Rufy3 Protein RUFY3, Rattus norvegicus

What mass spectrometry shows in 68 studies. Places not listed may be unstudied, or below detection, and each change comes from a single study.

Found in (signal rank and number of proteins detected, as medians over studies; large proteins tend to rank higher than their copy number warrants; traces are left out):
- cerebellar white matter: no. 210 of 4900 (1 study)
- trigeminal ganglion: no. 220 of 4800 (1 study)
- cortical neurons: no. 190 of 3300 (2 studies, 160 to 230)
- cerebellum molecular layer: no. 310 of 5100 (1 study)
- lateral septum: no. 310 of 3800 (1 study)
- spinal cord: no. 480 of 5500 (4 studies, 470 to 580)
- medial amygdala: no. 440 of 4500 (1 study)
- oligodendrocyte precursor cells: no. 390 of 3400 (1 study)
- nucleus accumbens: no. 530 of 5900 (2 studies, 440 to 620)
- brain: no. 460 of 3200 (9 studies, middle half 360 to 570)
- hippocampus: no. 530 of 4200 (10 studies, middle half 390 to 630)
- visual cortex: no. 360 of 1900 (1 study)
- frontal cortex: no. 640 of 5800 (2 studies, 440 to 850)
- neocortex: no. 520 of 3300 (1 study)
- medial prefrontal cortex: no. 630 of 4500 (1 study)
- NR8383 cells: no. 890 of 6000 (1 study)
- neurointermediate lobe of pituitary: no. 1200 of 7400 (2 studies)
- kidney tubules: no. 1300 of 5900 (1 study)
- cerebral cortex: no. 1100 of 3900 (1 study)
- kidney: no. 1200 of 4000 (6 studies, 1000 to 1800)
- spinal dorsal horn: no. 820 of 1700 (1 study)
- spermatids: no. 1300 of 4200 (1 study)
- cultured neuronal cells: no. 2000 of 6300 (1 study)
- spermatocytes: no. 1700 of 4300 (1 study)
- INS-1E cells: no. 2700 of 10000 (1 study)
- liver: no. 2300 of 5300 (2 studies, 1800 to 2700)
- testis: no. 1700 of 3000 (4 studies, 1400 to 2100)
- Sertoli cells: no. 2100 of 4400 (1 study)
- PC12 cells: no. 2000 of 3600 (3 studies, 940 to 2200)
- spleen: no. 1800 of 2600 (1 study)
- INS-1 832/13 cells: no. 2000 of 3200 (1 study)
- submandibular gland: no. 2400 of 4700 (1 study)
- primitive heart tube: no. 3000 of 7100 (1 study)
- heart left ventricle: no. 2100 of 3400 (1 study)
- left ventricle: no. 2700 of 5400 (1 study)
- glomerulus: no. 2900 of 6200 (1 study)
- right ventricle: no. 2800 of 5300 (1 study)
- heart: no. 2600 of 4500 (6 studies, 1200 to 4000)
- lung: no. 2900 of 5100 (3 studies, 1800 to 6100)
- heart primordium: no. 3400 of 7200 (1 study)
- left atrium: no. 3100 of 5600 (1 study)
- right atrium: no. 3200 of 5700 (1 study)
- cardiomyocytes: no. 3200 of 5500 (1 study)

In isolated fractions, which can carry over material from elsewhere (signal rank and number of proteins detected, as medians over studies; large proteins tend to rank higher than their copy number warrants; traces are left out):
- cultured neurons, membranes: no. 170 of 2300 (1 study)
- frontal cortex, synaptosomes: no. 490 of 6700 (1 study)
- hippocampus, synaptoneurosomes: no. 450 of 3800 (1 study)
- prefrontal cortex, cytosol: no. 280 of 1200 (2 studies)
- hippocampus, synaptosomes: no. 490 of 2100 (1 study)
- striatum, membranes: no. 680 of 2400 (1 study)
- INS-1E cells, cytoplasm: no. 1600 of 6800 (1 study)

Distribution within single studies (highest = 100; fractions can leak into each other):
- brain 100, kidney 23, testis 14, spleen 6, down to lung 5
- kidney 100, testis 67, lung 38
- fractions of INS-1E cells: cytoplasm 100, whole 41, membranes 28, nucleus 8

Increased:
- 3 days of differentiation vs undifferentiated myoblasts, in membrane-enriched fraction of rat L6 myoblast cell line differentiated into myotubes: 1.4x (n=3)
- 7-day myotubes vs undifferentiated myoblasts, in membrane-enriched fraction of rat L6 myoblast cell line differentiated into myotubes: 1.7x (n=3)

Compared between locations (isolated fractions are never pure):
- brain vs liver, in Rattus norvegicus: 9x higher (n=3)
- cytoplasm vs total lysate, in Rattus norvegicus INS-1E cells: 1.7x higher (n=3)
- membrane fraction vs total lysate, in Rattus norvegicus INS-1E cells: 1.8x lower (n=3)
- nucleus vs total lysate, in Rattus norvegicus INS-1E cells: 5.7x lower (n=3)
- kidney vs lung, in Rattus norvegicus: 4.4x higher (n=8, technical repeats)
- kidney vs liver, in Rattus norvegicus: 2.9x higher (n=3)
- tubules vs glomeruli, after ex vivo perifusion, in Rattus norvegicus: 5.7x higher (n=3)
- liver vs brain, in Rattus norvegicus: 18x lower (n=8, technical repeats)
- lung vs kidney, in Rattus norvegicus: 2.7x lower (n=4)
- testis vs liver, both fresh frozen, in Rattus norvegicus: 3.5x higher (n=4)